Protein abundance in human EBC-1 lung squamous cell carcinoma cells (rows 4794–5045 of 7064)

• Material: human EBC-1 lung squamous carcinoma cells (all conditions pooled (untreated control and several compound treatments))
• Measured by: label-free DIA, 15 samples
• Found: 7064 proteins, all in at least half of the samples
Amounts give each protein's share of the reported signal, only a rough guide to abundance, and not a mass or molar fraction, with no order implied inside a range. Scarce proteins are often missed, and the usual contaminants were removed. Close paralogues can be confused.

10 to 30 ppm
• ABHD5
• ABRAXAS2
• ACADSB
• ACOX1
• AGGF1
• AGO1
• AGPAT2
• AGTPBP1
• AIFM2
• AKAP13
• ALDH3B1
• ANAPC2
• ANKHD1
• ANKRD39
• AP2A2
• AP3M2
• APAF1
• APPL2
• ARID4B
• ARL4C
• ASAP3
• ASDURF
• ATF7
• ATM
• ATR
• ATRX
• BAG4
• BCAP29
• BCKDK
• BCR
• BORCS6
• BTBD2
• C15orf40
• C1GALT1
• CAPN7
• CCM2
• CDC16
• CDC23
• CDIPT
• CENPC
• CHAC2
• CHAF1A
• CHD6
• CIZ1
• CLN5
• COQ8B
• CRCP
• CREBBP
• CRIPT
• CRYBG3
• CSK
• CSNK1G1
• CTNNBIP1
• CXXC1
• DDX51
• DHX32
• DIMT1
• DKFZp686A13234
• DNAAF10
• DNAJC10
• DNAJC21
• DPH5
• DVL2
• DYNLT2B
• DYRK1A
• EIF2AK4
• ELL
• EMC3
• EMC4
• EPPK1
• F8A1
• FAM111B
• FAM169A
• FAM177A1
• FAM76B
• FAM89B
• FBXO22
• FNTB
• FOXP4
• FYCO1
• GABARAP
• GATB
• GFM2
• GLCE
• GLE1
• GLMN
• GOLPH3L
• GPATCH8
• GPN1
• GSKIP
• GTPBP1
• HMG20B
• HSD17B7
• HSPA1L
• HUS1
• IFT81
• INPP4A
• INPP4B
• INPPL1
• INTS2
• IRF9
• IRS2
• KATNB1
• KCT2
• KCTD12
• KIF1B
• KIF21A
• KMT2D
• LACTB
• LPIN1
• LRIF1
• LRRC57
• LRRC58
• MAEA
• MAN2A1
• MBLAC1
• MCM3AP
• MECOM
• MED12
• MED24
• METTL2B
• MFSD10
• MGAT1
• MIOS
• MIS12
• MKRN1
• MMAA
• MRI1
• MSL1
• MTG1
• MYO5B
• NCOA2
• NCOA3
• NDC1
• NKTR
• NLE1
• NMES1
• NR3C1
• NRP1
• NSD2
• OSBPL10
• OXSM
• PCGF6
• PDE6D
• PDLIM2
• PEX3
• PHF2
• PHKG2
• PIK3C3
• PIP4K2A
• PISD
• POLR3D
• PPCDC
• PPTC7
• PRKCD
• PSMG3
• PTGFRN
• PTK2B
• PTPN9
• Q96L51, Serine/threonine-protein phosphatase 2A 56 kDa regulatory subunit
• RAB31
• RAB33B
• RAB34
• RAB43
• RAPGEF6
• RASAL2
• RB1CC1
• RBBP8NL
• RBM15B
• RBM6
• REEP3
• RFFL
• RIMOC1
• RNF213
• RPGRIP1L
• RPL37
• RPP40
• RPRD2
• RRAGA
• RSRC1
• SAMD1
• SCO2
• SDC2
• SEMA3A
• SENP8
• SEZ6L2
• SGF29
• SHCBP1
• SIL1
• SLC15A4
• SLC20A1
• SLC20A2
• SLC25A17
• SLC33A1
• SLC39A11
• SLC4A7
• SMYD5
• SNF8
• SNX8
• SNX9
• SOAT1
• SOX9
• SPTY2D1
• SSBP2
• SSNA1
• ST7
• STRN3
• SUOX
• SYF2
• TAF1
• TAF5L
• TBC1D22B
• TBK1
• TDP1
• TDRKH
• TEFM
• TFAP4
• TGFBI
• THAP4
• THTPA
• TM7SF3
• TMEM126B
• TMEM59
• TMEM9B
• TMT1A
• TP63
• TRAPPC4
• TRIM26
• TRIO
• TRMT10A
• TSEN15
• TSEN54
• TTC38
• URB2
• USP43
• USP8
• UTP23
• VHL
• VPS35L
• VPS39
• VSIR
• WDR55
• WDR73
• WDR89
• WNK1
• WWOX
• ZCCHC7
• ZFAND6
• ZNF292
• ZNF318
• ZNF629
• ZNHIT6